## Effect of T-antigen knockdown on the proteome of human WaGa Merkel cell carcinoma cells (1 to 194 of 777)

WaGa Merkel cell carcinoma cells depend on Merkel cell polyomavirus small T and truncated large T antigens, the latter inactivating Rb to drive cell-cycle entry. A doxycycline-inducible shRNA against the region shared by both T antigens was induced for 9 days and compared with cells without the shRNA that received the same doxycycline.

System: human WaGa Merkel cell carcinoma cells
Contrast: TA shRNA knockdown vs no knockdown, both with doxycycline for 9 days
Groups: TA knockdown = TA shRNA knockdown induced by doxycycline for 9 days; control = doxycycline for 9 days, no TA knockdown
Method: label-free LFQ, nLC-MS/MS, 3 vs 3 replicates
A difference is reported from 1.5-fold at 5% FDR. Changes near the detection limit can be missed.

Of 3987 proteins tested, 352 were higher and 425 lower in “TA knockdown” than in “control”.

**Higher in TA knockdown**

| gene | protein | fold | same direction in |
| --- | --- | --- | --- |
| MVP | Major vault protein | 12-fold | 3/3 |
| HLA-C | HLA class I histocompatibility antigen, C alpha chain | 11-fold | 3/3 |
| OSBPL5 | Oxysterol-binding protein-related protein 5 | 11-fold | 3/3 |
| FSD1L | FSD1-like protein | 9.8-fold | 3/3 |
| SELENBP1 | Methanethiol oxidase | 7.1-fold | 3/3 |
| MB | Myoglobin | 7-fold | 3/3 |
| MYO5B | Unconventional myosin-Vb | 5.6-fold | 3/3 |
| HLA-B | HLA class I histocompatibility antigen, B alpha chain | 5.6-fold | 3/3 |
| ATP2B2 | Plasma membrane calcium-transporting ATPase 2 | 4.9-fold | 3/3 |
| RBMXL1 | RNA binding motif protein, X-linked-like-1 | 4.3-fold | 2/2 |
| ZNF428 | Zinc finger protein 428 | 4.3-fold | 3/3 |
| FHL1 | Four and a half LIM domains protein 1 | 3.6-fold | 2/2 |
| S100A16 | Protein S100-A16 | 3.4-fold | 3/3 |
| NLRX1 | NLR family member X1 | 3.4-fold | 3/3 |
| ACSL6 | Long-chain-fatty-acid--CoA ligase 6 | 3.4-fold | 3/3 |
| CYB5R1 | NADH-cytochrome b5 reductase 1 | 3.4-fold | 3/3 |
| RTN2 | Reticulon-2 | 3.3-fold | 2/2 |
| RTTN | Rotatin | 3.3-fold | 3/3 |
| RIDA | 2-iminobutanoate/2-iminopropanoate deaminase | 3.2-fold | 3/3 |
| HMGA1 | High mobility group protein HMG-I/HMG-Y | 3.2-fold | 3/3 |
| CADM3 | Cell adhesion molecule 3 | 3.2-fold | 3/3 |
| DPP10 | Inactive dipeptidyl peptidase 10 | 3.1-fold | 3/3 |
| IGFBP5 | Insulin-like growth factor-binding protein 5 | 3-fold | 3/3 |
| CNTN2 | Contactin-2 | 3-fold | 3/3 |
| CORO2B | Coronin-2B | 3-fold | 3/3 |
| NEU1 | Sialidase-1 | 2.9-fold | 3/3 |
| RTN4RL2 | Reticulon-4 receptor-like 2 | 2.9-fold | 3/3 |
| SEZ6L | Seizure 6-like protein | 2.8-fold | 3/3 |
| COA6 | Cytochrome c oxidase assembly factor 6 homolog | 2.8-fold | 3/3 |
| LGALS3BP | Galectin-3-binding protein | 2.8-fold | 3/3 |
| ENGASE | Cytosolic endo-beta-N-acetylglucosaminidase | 2.7-fold | 3/3 |
| SCPEP1 | Retinoid-inducible serine carboxypeptidase | 2.7-fold | 3/3 |
| LIPA | Lysosomal acid lipase/cholesteryl ester hydrolase | 2.7-fold | 3/3 |
| PBXIP1 | Pre-B-cell leukemia transcription factor-interacting protein 1 | 2.7-fold | 3/3 |
| DNAJC5 | DnaJ homolog subfamily C member 5 | 2.7-fold | 3/3 |
| PLD3 | 5'-3' exonuclease PLD3 | 2.7-fold | 3/3 |
| LAMP2 | Lysosome-associated membrane glycoprotein 2 | 2.6-fold | 3/3 |
| APOE | Apolipoprotein E | 2.6-fold | 3/3 |
| GALNS | N-acetylgalactosamine-6-sulfatase | 2.6-fold | 3/3 |
| AK4 | Adenylate kinase 4, mitochondrial | 2.5-fold | 3/3 |
| DGLUCY | D-glutamate cyclase, mitochondrial | 2.5-fold | 3/3 |
| PSAP | Prosaposin | 2.5-fold | 3/3 |
| CPLX2 | Complexin-2 | 2.5-fold | 2/2 |
| TPP1 | Tripeptidyl-peptidase 1 | 2.5-fold | 3/3 |
| KHDRBS2 | KH domain-containing, RNA-binding, signal transduction-associated protein 2 | 2.4-fold | 3/3 |
| GSN | Gelsolin | 2.4-fold | 3/3 |
| S100A14 | Protein S100-A14 | 2.4-fold | 3/3 |
| FAM210B | Protein FAM210B, mitochondrial | 2.4-fold | 3/3 |
| PCBP4 | Poly(rC)-binding protein 4 | 2.4-fold | 3/3 |
| PLEC | Plectin | 2.4-fold | 3/3 |
| MRPS25 | Small ribosomal subunit protein mS25 | 2.4-fold | 3/3 |
| CHGA | Chromogranin-A | 2.4-fold | 3/3 |
| ACADVL | Very long-chain specific acyl-CoA dehydrogenase, mitochondrial | 2.4-fold | 3/3 |
| CELF3 | CUGBP Elav-like family member 3 | 2.4-fold | 3/3 |
| PADI2 | Protein-arginine deiminase type-2 | 2.4-fold | 3/3 |
| SLC25A29 | Mitochondrial basic amino acids transporter | 2.4-fold | 3/3 |
| SDR39U1 | Epimerase family protein SDR39U1 | 2.4-fold | 3/3 |
| HSPB1 | Heat shock protein beta-1 | 2.3-fold | 3/3 |
| LRP8 | Low-density lipoprotein receptor-related protein 8 | 2.3-fold | 3/3 |

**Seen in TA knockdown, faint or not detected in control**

| symbol | protein name | replicates detected |
| --- | --- | --- |
| MFSD10 | Major facilitator superfamily domain-containing protein 10 | 3/3 |
| TENM3 | Teneurin-3 | 3/3 |
| CYBC1 | Cytochrome b-245 chaperone 1 | 3/3 |
| MCOLN1 | Mucolipin-1 | 3/3 |
| MRPL41 | Large ribosomal subunit protein mL41 | 3/3 |
| PTBP2 | Polypyrimidine tract-binding protein 2 | 3/3 |
| TM7SF2 | Delta(14)-sterol reductase TM7SF2 | 3/3 |
| DNAJC17 | DnaJ homolog subfamily C member 17 | 3/3 |
| SNCB | Beta-synuclein | 3/3 |
| NDUFA2 | NADH dehydrogenase [ubiquinone] 1 alpha subcomplex subunit 2 | 3/3 |
| ARSA | Arylsulfatase A | 3/3 |
| ENO3 | Beta-enolase | 3/3 |
| PTGS1 | Prostaglandin G/H synthase 1 | 3/3 |
| PSME3IP1 | PSME3-interacting protein | 3/3 |
| RNF113A | E3 ubiquitin-protein ligase RNF113A | 3/3 |
| TTC7B | Tetratricopeptide repeat protein 7B | 3/3 |

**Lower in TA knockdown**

| gene name | protein | fold | same direction in |
| --- | --- | --- | --- |
| NCAPD2 | Condensin complex subunit 1 | 59-fold | 3/3 |
| TOP2A | DNA topoisomerase 2-alpha | 32-fold | 3/3 |
| AVIL | Advillin | 21-fold | 3/3 |
| CDK1 | Cyclin-dependent kinase 1 | 16-fold | 3/3 |
| UHRF1 | E3 ubiquitin-protein ligase UHRF1 | 13-fold | 3/3 |
| NCAPG2 | Condensin-2 complex subunit G2 | 13-fold | 3/3 |
| SMC2 | Structural maintenance of chromosomes protein 2 | 12-fold | 3/3 |
| KPNA2 | Importin subunit alpha-1 | 9.8-fold | 3/3 |
| UBE2S | Ubiquitin-conjugating enzyme E2 S | 8-fold | 3/3 |
| SMC4 | Structural maintenance of chromosomes protein 4 | 7.8-fold | 3/3 |
| RRM2 | Ribonucleoside-diphosphate reductase subunit M2 | 7-fold | 3/3 |
| SHMT1 | Serine hydroxymethyltransferase, cytosolic | 7-fold | 3/3 |
| LIG1 | DNA ligase 1 | 6-fold | 3/3 |
| PRIM1 | DNA primase small subunit | 5.4-fold | 3/3 |
| PRIM2 | DNA primase large subunit | 4.8-fold | 2/2 |
| ITPR3 | Inositol 1,4,5-trisphosphate-gated calcium channel ITPR3 | 4.6-fold | 2/2 |
| NCAPD3 | Condensin-2 complex subunit D3 | 4.5-fold | 3/3 |
| DUT | Deoxyuridine 5'-triphosphate nucleotidohydrolase, mitochondrial | 4.5-fold | 3/3 |
| RRM1 | Ribonucleoside-diphosphate reductase large subunit | 4.3-fold | 3/3 |
| NCAPG | Condensin complex subunit 3 | 4.3-fold | 3/3 |
| RAB23 | Ras-related protein Rab-23 | 4.2-fold | 2/2 |
| HELLS | Lymphoid-specific helicase | 4.1-fold | 2/2 |
| IPO7 | Importin-7 | 3.9-fold | 3/3 |
| PCNA | Proliferating cell nuclear antigen | 3.8-fold | 3/3 |
| JPT1 | Jupiter microtubule associated homolog 1 | 3.7-fold | 3/3 |
| POLD2 | DNA polymerase delta subunit 2 | 3.6-fold | 3/3 |
| WDHD1 | WD repeat and HMG-box DNA-binding protein 1 | 3.4-fold | 3/3 |
| NT5DC1 | 5'-nucleotidase domain-containing protein 1 | 3.3-fold | 3/3 |
| CIAO2A | Cytosolic iron-sulfur assembly component 2A | 3.3-fold | 2/2 |
| POLA1 | DNA polymerase alpha catalytic subunit | 3.3-fold | 2/2 |
| DPYSL2 | Dihydropyrimidinase-related protein 2 | 3.3-fold | 3/3 |
| PDLIM1 | PDZ and LIM domain protein 1 | 3.1-fold | 3/3 |
| CRIP1 | Cysteine-rich protein 1 | 3-fold | 3/3 |
| GABARAPL2 | Gamma-aminobutyric acid receptor-associated protein-like 2 | 2.9-fold | 3/3 |
| RANBP1 | Ran-specific GTPase-activating protein | 2.9-fold | 3/3 |
| SFN | 14-3-3 protein sigma | 2.9-fold | 3/3 |
| TJP2 | Tight junction protein 2 | 2.8-fold | 3/3 |
| HMGCS1 | Hydroxymethylglutaryl-CoA synthase, cytoplasmic | 2.8-fold | 3/3 |
| NAP1L1 | Nucleosome assembly protein 1-like 1 | 2.8-fold | 3/3 |
| PSAT1 | Phosphoserine aminotransferase | 2.8-fold | 3/3 |
| GFPT1 | Glutamine--fructose-6-phosphate aminotransferase [isomerizing] 1 | 2.7-fold | 3/3 |
| POLE | DNA polymerase epsilon catalytic subunit A | 2.6-fold | 3/3 |
| UGT8 | 2-hydroxyacylsphingosine 1-beta-galactosyltransferase | 2.6-fold | 3/3 |
| CAD | Multifunctional protein CAD | 2.6-fold | 3/3 |
| SWAP70 | Switch-associated protein 70 | 2.5-fold | 3/3 |
| RFC5 | Replication factor C subunit 5 | 2.5-fold | 3/3 |
| POLD1 | DNA polymerase delta catalytic subunit | 2.5-fold | 3/3 |
| CORO1C | Coronin-1C | 2.5-fold | 3/3 |
| POLE3 | DNA polymerase epsilon subunit 3 | 2.5-fold | 3/3 |
| PHGDH | D-3-phosphoglycerate dehydrogenase | 2.5-fold | 3/3 |
| GNG4 | Guanine nucleotide-binding protein G(I)/G(S)/G(O) subunit gamma-4 | 2.5-fold | 3/3 |
| DOCK10 | Dedicator of cytokinesis protein 10 | 2.5-fold | 3/3 |
| ACAT2 | Acetyl-CoA acetyltransferase, cytosolic | 2.5-fold | 3/3 |
| ISOC1 | Isochorismatase domain-containing protein 1 | 2.5-fold | 3/3 |
| DNMT1 | DNA (cytosine-5)-methyltransferase 1 | 2.5-fold | 3/3 |
| GRPEL2 | GrpE protein homolog 2, mitochondrial | 2.5-fold | 3/3 |
| DCTPP1 | dCTP pyrophosphatase 1 | 2.5-fold | 3/3 |
| TBCD | Tubulin-specific chaperone D | 2.4-fold | 3/3 |
| OSBPL11 | Oxysterol-binding protein-related protein 11 | 2.4-fold | 3/3 |

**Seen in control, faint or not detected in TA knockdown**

| gene | description | replicates detected |
| --- | --- | --- |
| KIF2C | Kinesin-like protein KIF2C | 3/3 |
| SYTL2 | Synaptotagmin-like protein 2 | 3/3 |
| LASP1 | LIM and SH3 domain protein 1 | 3/3 |
| TPM2 | Tropomyosin beta chain | 3/3 |
| UFM1 | Ubiquitin-fold modifier 1 | 3/3 |
| DHFR | Dihydrofolate reductase | 3/3 |
| USP13 | Ubiquitin carboxyl-terminal hydrolase 13 | 3/3 |
| TPX2 | Targeting protein for Xklp2 | 3/3 |
| CKAP2 | Cytoskeleton-associated protein 2 | 3/3 |
| KIF11 | Kinesin-like protein KIF11 | 3/3 |
| UBE2C | Ubiquitin-conjugating enzyme E2 C | 3/3 |
| PIR | Pirin | 3/3 |
| UBE2T | Ubiquitin-conjugating enzyme E2 T | 3/3 |
| NENF | Neudesin | 3/3 |
| POLE2 | DNA polymerase epsilon subunit 2 | 3/3 |
| GMNN | Geminin | 3/3 |
| SPC25 | Kinetochore protein Spc25 | 3/3 |
| CRABP2 | Cellular retinoic acid-binding protein 2 | 3/3 |
| SOX2 | Transcription factor SOX-2 | 3/3 |
| KDM2B | Lysine-specific demethylase 2B | 3/3 |
| BCL2 | Apoptosis regulator Bcl-2 | 3/3 |
| ALG6 | Dolichyl pyrophosphate Man9GlcNAc2 alpha-1,3-glucosyltransferase | 3/3 |
| POGLUT2 | Protein O-glucosyltransferase 2 | 3/3 |
| TMEM74 | Transmembrane protein 74 | 3/3 |
| MSMO1 | Methylsterol monooxygenase 1 | 3/3 |
| CNN3 | Calponin-3 | 3/3 |
| LYSMD2/LYSMD1 | LysM and putative peptidoglycan-binding domain-containing protein 2 | 3/3 |
| KIF4A | Chromosome-associated kinesin KIF4A | 3/3 |
| TRIP13 | Pachytene checkpoint protein 2 homolog | 3/3 |
| CENPF | Centromere protein F | 3/3 |
| CKS1B | Cyclin-dependent kinases regulatory subunit 1 | 3/3 |
| TAF2 | Transcription initiation factor TFIID subunit 2 | 3/3 |
| CKS2 | Cyclin-dependent kinases regulatory subunit 2 | 3/3 |
| CHAF1A | Chromatin assembly factor 1 subunit A | 3/3 |
| PCSK1 | Neuroendocrine convertase 1 | 3/3 |
| RABEP1 | Rab GTPase-binding effector protein 1 | 3/3 |
| PRKAB1 | 5'-AMP-activated protein kinase subunit beta-1 | 3/3 |
| FAT3 | Protocadherin Fat 3 | 3/3 |
| DEGS1 | Sphingolipid delta(4)-desaturase DES1 | 3/3 |
| NT5C2 | Cytosolic purine 5'-nucleotidase | 3/3 |
| NDC80 | Kinetochore protein NDC80 homolog | 3/3 |
| DHX57 | Putative ATP-dependent RNA helicase DHX57 | 3/3 |
| TAF7 | Transcription initiation factor TFIID subunit 7 | 3/3 |
| ALG11 | GDP-Man:Man(3)GlcNAc(2)-PP-Dol alpha-1,2-mannosyltransferase | 3/3 |
| ATG16L1 | Autophagy-related protein 16-1 | 3/3 |
| FANCD2 | Fanconi anemia group D2 protein | 3/3 |
| CENPX | Centromere protein X | 3/3 |
| SPC24 | Kinetochore protein Spc24 | 3/3 |
| CHTF18 | Chromosome transmission fidelity protein 18 homolog | 3/3 |
| GTPBP6 | Putative GTP-binding protein 6 | 3/3 |
| ASPM | Abnormal spindle-like microcephaly-associated protein | 3/3 |
| EPN2 | Epsin-2 | 3/3 |
| SSNA1 | Microtubule nucleation factor SSNA1 | 3/3 |
| HOMEZ | Homeobox and leucine zipper protein Homez | 3/3 |
| KLHL22 | Kelch-like protein 22 | 3/3 |
| STC2 | Stanniocalcin-2 | 3/3 |
| CD320 | CD320 antigen | 3/3 |
| AP1G2 | AP-1 complex subunit gamma-like 2 | 3/3 |
| WEE1 | Wee1-like protein kinase | 3/3 |
| TONSL | Tonsoku-like protein | 3/3 |

Knockdown depletes proteins of DNA replication and mitosis, including condensin subunits, TOP2A, CDK1, PCNA, DNA primase, RRM1/RRM2 and many mitotic proteins detected only in control cells, as expected when Rb is freed to repress E2F targets. MHC class I chains HLA-B and HLA-C rise, in line with the known dampening of antigen presentation by the viral antigens. Among proteins measured in both groups, major vault protein shows the largest increase.